Metabolic enzymes in human TIG-3 fibroblasts immortalized with hTERT and SV40 T antigens versus parental cells (panel A)

Normal human TIG-3 diploid fibroblasts were immortalized by introducing hTERT and the SV40 early region, which encodes large and small T antigens. The immortalized cells were compared with the parental fibroblasts using targeted MRM of metabolic enzymes against heavy-labelled recombinant protein standards. Large T inactivates p53 and RB, which drives the cells into continuous proliferation.

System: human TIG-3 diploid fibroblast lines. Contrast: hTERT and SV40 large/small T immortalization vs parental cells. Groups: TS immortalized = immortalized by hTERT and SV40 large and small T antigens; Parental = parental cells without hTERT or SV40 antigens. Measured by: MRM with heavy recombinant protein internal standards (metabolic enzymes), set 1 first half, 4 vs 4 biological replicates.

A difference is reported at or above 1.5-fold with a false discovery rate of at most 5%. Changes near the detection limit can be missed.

Of 28 proteins compared, 2 were higher and 2 lower in “TS immortalized” than in “Parental”.

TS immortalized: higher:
Nucleoside diphosphate kinase homolog 7 (NME7) [Q9Y5B8] | 2.4×, 4/4 agree
DNA (cytosine-5)-methyltransferase 1 (DNMT1) [P26358] | 1.6×, 4/4 agree

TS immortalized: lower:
Inositol-trisphosphate 3-kinase B (ITPKB) [P27987] | 1.7×, 4/4 agree
3-ketoacyl-CoA thiolase, peroxisomal (ACAA1) [P09110] | 1.6×, 4/4 agree

DNMT1 is higher after immortalization, which fits its role in copying DNA methylation during replication. Peroxisomal ACAA1, a beta-oxidation enzyme, is lower. Only a small, preselected panel of enzymes was measured.